## Bacteroides thetaiotaomicron BT_0346 (Ribose 5-phosphate isomerase B)

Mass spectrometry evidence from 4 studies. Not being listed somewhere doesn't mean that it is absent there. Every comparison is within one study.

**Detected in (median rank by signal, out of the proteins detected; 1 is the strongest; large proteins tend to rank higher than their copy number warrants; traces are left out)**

• cultured cells (Bacteroides thetaiotaomicron with Agathobacter rectalis): rank 490 of 2000 (1 study)
• cultured cells: rank 730 of 1900 (4 studies, 510 to 1000)

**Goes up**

• egg-white protein vs yeast protein as sole carbon source, in Bacteroides thetaiotaomicron VPI-5482 cultures in minimal medium: 1.9x (n=4)